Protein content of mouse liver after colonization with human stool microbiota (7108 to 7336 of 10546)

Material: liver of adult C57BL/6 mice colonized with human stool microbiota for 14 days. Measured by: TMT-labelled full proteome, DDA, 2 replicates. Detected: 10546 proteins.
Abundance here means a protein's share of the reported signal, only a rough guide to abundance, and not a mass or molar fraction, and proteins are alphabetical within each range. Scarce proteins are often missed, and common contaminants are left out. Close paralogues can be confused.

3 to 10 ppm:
gene	protein name
Aatk	Serine/threonine-protein kinase LMTK1
Abca13	ATP-binding cassette sub-family A member 13
Abhd10	Palmitoyl-protein thioesterase ABHD10, mitochondrial
Actg1	Actin, cytoplasmic 2
Ambra1	Activating molecule in BECN1-regulated autophagy protein 1
Ankrd52	Serine/threonine-protein phosphatase 6 regulatory ankyrin repeat subunit C
Apod	Apolipoprotein D
Appbp2	Amyloid protein-binding protein 2
Arl6ip1	ADP-ribosylation factor-like protein 6-interacting protein 1
Asb13	Ankyrin repeat and SOCS box protein 13
Asb6	Ankyrin repeat and SOCS box protein 6
Bax	Apoptosis regulator BAX
Bbx	HMG box transcription factor BBX
Bcl10	B-cell lymphoma/leukemia 10
Bod1	Biorientation of chromosomes in cell division protein 1
Borcs7	BLOC-1-related complex subunit 7
C1qbp	Complement component 1 Q subcomponent-binding protein, mitochondrial
Ca7	Carbonic anhydrase 7
Cav2	Caveolin-2
Ccdc74a	Coiled-coil domain-containing 74A
Cdk19	Cyclin-dependent kinase 19
Cdk20	Cyclin-dependent kinase 20
Ces1b	Carboxylic ester hydrolase
Chpf2	Hexosyltransferase
Cib1	Calcium and integrin-binding protein 1
Clca3a1	Calcium-activated chloride channel regulator 3A-1
Clgn	Calmegin
Clip4	CAP-Gly domain-containing linker protein 4
Cln5	Bis(monoacylglycero)phosphate synthase CLN5
Clvs2	Clavesin-2
Cmss1	Protein CMSS1
Cpne8	Copine-8
Crtc3	CREB-regulated transcription coactivator 3
Csdc2	Cold shock domain-containing protein C2
Csmd1	CUB and sushi domain-containing protein 1
Csnk1g2	Casein kinase I isoform gamma-2
Ctdnep1	CTD nuclear envelope phosphatase 1
Cwf19l2	CWF19-like protein 2
Cyp2c68	Cytochrome P450, family 2, subfamily c, polypeptide 68
Cyria	CYFIP-related Rac1 interactor A
Dennd2b	DENN domain-containing protein 2B
Derl2	Derlin-2
Dipk2a	Divergent protein kinase domain 2A
Dnajc15	DnaJ homolog subfamily C member 15
Doc2b	Double C2-like domain-containing protein beta
Dxo	Decapping and exoribonuclease protein
Eeig1	Early estrogen-induced gene 1 protein
Egln1	Egl nine homolog 1
Eif1ad	Probable RNA-binding protein EIF1AD
Elp6	Elongator complex protein 6
Entpd4	Ectonucleoside triphosphate diphosphohydrolase 4
Ess2	Splicing factor ESS-2 homolog
Exosc3	Exosome complex component RRP40
Exph5	Exophilin-5
Fam8a1	Family with sequence similarity 8, member A1
Fbxl18	F-box and leucine-rich repeat protein 18
Fbxl20	F-box/LRR-repeat protein 20
Fbxl4	F-box/LRR-repeat protein 4
Fgf1	Fibroblast growth factor 1
Gabpb1	GA-binding protein subunit beta-1
Gabra3	Gamma-aminobutyric acid receptor subunit alpha-3
Galnt16	Polypeptide N-acetylgalactosaminyltransferase 16
Gh1	Somatotropin
Glce	D-glucuronyl C5-epimerase
Glrb	Glycine receptor subunit beta
Gm56451	Predicted gene, 56451
Gorab	RAB6-interacting golgin
Gpc5	Glypican-5
Gpr89	Golgi pH regulator
Gpx7	Glutathione peroxidase 7
Gramd1a	Protein Aster-A
Grk3	G protein-coupled receptor kinase 3
Grm4	Metabotropic glutamate receptor 4
Gtf2h4	General transcription factor IIH subunit 4
Gyg1	Glycogenin-1
Herc3	Hect domain and RLD 3
Hfe	Hereditary hemochromatosis protein homolog
Hist2h2aa1	Histone H2A type 2-A
Hopx	Homeodomain-only protein
Ifnar2	Interferon alpha/beta receptor 2
Ift56	Intraflagellar transport protein 56
Ift70b	Intraflagellar transport protein 70B
Inpp5k	Inositol polyphosphate 5-phosphatase K
Ipcef1	Interactor protein for cytohesin exchange factors 1
Kat7	Histone acetyltransferase KAT7
Kbtbd4	Kelch repeat and BTB domain-containing protein 4
Kcnc1	Voltage-gated potassium channel KCNC1
Kdm8	Bifunctional peptidase and arginyl-hydroxylase JMJD5
Kif12	Kinesin-like protein KIF12
Kmt2a	Histone-lysine N-methyltransferase 2A
Lect2	Leukocyte cell-derived chemotaxin-2
Limd2	LIM domain-containing protein 2
Lpcat1	Lysophosphatidylcholine acyltransferase 1
Lpcat2	Lysophosphatidylcholine acyltransferase 2
Lpxn	Leupaxin
Lrfn1	Leucine-rich repeat and fibronectin type III domain-containing protein 1
Lrfn2	Leucine-rich repeat and fibronectin type-III domain-containing protein 2
Lrrc14	Leucine-rich repeat-containing protein 14
Lrrtm2	Leucine-rich repeat transmembrane neuronal protein 2
Mettl1	tRNA (guanine-N(7)-)-methyltransferase
Mier1	Mesoderm induction early response protein 1
Minpp1	Multiple inositol polyphosphate phosphatase 1
Moap1	Modulator of apoptosis 1
Mospd1	Motile sperm domain-containing protein 1
Msl1	Male-specific lethal 1 homolog
Mthfr	Methylenetetrahydrofolate reductase (NADPH)
Mup6	Major urinary protein 2
Myadm	Myeloid-associated differentiation marker
Myl12b	Myosin regulatory light chain 12B
Nab2	NGFI-A-binding protein 2
Ndor1	NADPH-dependent diflavin oxidoreductase 1
Nedd1	Protein NEDD1
Nlgn4l	Neuroligin 4-like
Noc4l	Nucleolar complex protein 4 homolog
Notch1	Neurogenic locus notch homolog protein 1
Npm3	Nucleoplasmin-3
Npnt	Nephronectin
Nrip3	Nuclear receptor-interacting protein 3
Nrp2	Neuropilin-2
Nsmce2	E3 SUMO-protein ligase NSE2
Nudt13	NAD(P)H pyrophosphatase NUDT13, mitochondrial
Nyap1	Neuronal tyrosine-phosphorylated phosphoinositide-3-kinase adapter 1
Ofd1	Centriole and centriolar satellite protein OFD1
P01637	Ig kappa chain V-V region T1
Pak6	Serine/threonine-protein kinase PAK 6
Pcsk2	Neuroendocrine convertase 2
Pcyox1l	Prenylcysteine oxidase 1-like
Pde8b	High affinity cAMP-specific and IBMX-insensitive 3',5'-cyclic phosphodiesterase 8B
Pdss2	All trans-polyprenyl-diphosphate synthase PDSS2
Pfdn4	Prefoldin subunit 4
Phf6	PHD finger protein 6
Pias1	E3 SUMO-protein ligase PIAS1
Pip4p2	Type 2 phosphatidylinositol 4,5-bisphosphate 4-phosphatase
Pkp3	Plakophilin-3
Plekho1	Pleckstrin homology domain-containing family O member 1
Plpp1	Phospholipid phosphatase 1
Plscr4	Phospholipid scramblase 4
Pnliprp2	Pancreatic lipase-related protein 2
Poc5	Centrosomal protein POC5
Polr1b	DNA-directed RNA polymerase I subunit RPA2
Polr3c	DNA-directed RNA polymerase III subunit RPC3
Polr3f	DNA-directed RNA polymerase III subunit RPC6
Pomt2	Protein O-mannosyl-transferase 2
Ppt2	Lysosomal thioesterase PPT2
Prrt1	Proline-rich transmembrane protein 1
Prss2	Anionic trypsin-2
Prune2	Protein prune homolog 2
Pth1r	Parathyroid hormone/parathyroid hormone-related peptide receptor
Ptprt	Receptor-type tyrosine-protein phosphatase T
Ptrhd1	Putative peptidyl-tRNA hydrolase PTRHD1
Q922C1	Uncharacterized protein C19orf44 homolog
Q9CQ90	Uncharacterized protein C9orf85 homolog
Qtrt2	Queuine tRNA-ribosyltransferase accessory subunit 2
Rab29	Ras-related protein Rab-7L1
Rap2a	Ras-related protein Rap-2a
Rasa2	Ras GTPase-activating protein 2
Rbfa	Putative ribosome-binding factor A, mitochondrial
Rell1	RELT-like protein 1
Rell2	RELT-like protein 2
Rgl1	Ral guanine nucleotide dissociation stimulator-like 1
Ripk3	Receptor-interacting serine/threonine-protein kinase 3
Rpgr	X-linked retinitis pigmentosa GTPase regulator
Rpp25l	Ribonuclease P protein subunit p25-like protein
Rpusd2	Pseudouridylate synthase RPUSD2
Rspry1	RING finger and SPRY domain-containing protein 1
Rsrc1	Serine/Arginine-related protein 53
Satb1	DNA-binding protein SATB1
Sdcbp	Syntenin-1
Selenof	Selenoprotein F
Serinc1	Serine incorporator 1
Setd1a	Histone-lysine N-methyltransferase SETD1A
Sh2d5	SH2 domain-containing protein 5
Slc13a2	Solute carrier family 13 member 2
Slc16a2	Monocarboxylate transporter 8
Slc25a40	Mitochondrial glutathione transporter SLC25A40
Slc41a3	Solute carrier family 41 member 3
Slc9a2	Sodium/hydrogen exchanger 2
Slc9c1	Solute carrier family 9 member C1
Smad5	Mothers against decapentaplegic homolog 5
Smc4	Structural maintenance of chromosomes protein 4
Smim24	Small integral membrane protein 24
Snrnp35	U11/U12 small nuclear ribonucleoprotein 35 kDa protein
Sparc	SPARC
Spin1	Spindlin-1
Stk16	Serine/threonine-protein kinase 16
Stn1	CST complex subunit STN1
Stxbp4	Syntaxin-binding protein 4
Taf2	Transcription initiation factor TFIID subunit 2
Tbc1d8	TBC1 domain family member 8
Telo2	Telomere length regulation protein TEL2 homolog
Thg1l	Probable tRNA(His) guanylyltransferase
Timm10b	Mitochondrial import inner membrane translocase subunit Tim10 B
Tma16	Translation machinery-associated protein 16
Tmem209	Transmembrane protein 209
Tmem263	Transmembrane protein 263
Tmem62	Transmembrane protein 62
Tmem68	DGAT1/2-independent enzyme synthesizing storage lipids
Tmem87b	Transmembrane protein 87B
Tnk2	Activated CDC42 kinase 1
Tnrc6c	Trinucleotide repeat-containing gene 6C protein
Tpd52l1	Tumor protein D53
Tpst1	Protein-tyrosine sulfotransferase 1
Traf2	TNF receptor-associated factor 2
Trim34b	E3 ubiquitin-protein ligase TRIM34B
Trps1	Zinc finger transcription factor Trps1
Tspan4	Tetraspanin-4
Ttbk2	Tau-tubulin kinase 2
Ttc28	Tetratricopeptide repeat protein 28
Tubgcp5	Gamma-tubulin complex component 5
Tulp4	Tubby-related protein 4
Tvp23b	Golgi apparatus membrane protein TVP23 homolog B
Txnl4a	Thioredoxin-like protein 4A
Tyw3	tRNA wybutosine-synthesizing protein 3 homolog
Ube2q2	Ubiquitin-conjugating enzyme E2 Q2
Ulk3	Serine/threonine-protein kinase ULK3
Usb1	U6 snRNA phosphodiesterase 1
Utp25	U3 small nucleolar RNA-associated protein 25 homolog
Wdr41	WD repeat-containing protein 41
Wdr54	WD repeat-containing protein 54
Wdr70	WD repeat-containing protein 70
Xrcc4	DNA repair protein XRCC4
Yif1a	Protein YIF1A
Zbtb11	Zinc finger and BTB domain-containing protein 11
Zdhhc20	Palmitoyltransferase ZDHHC20
Zfpl1	Zinc finger protein-like 1
Zkscan3	Zinc finger protein with KRAB and SCAN domains 3
Zmym2	Zinc finger MYM-type protein 2
Znf532	Zinc finger protein 532
Znf593	Zinc finger protein 593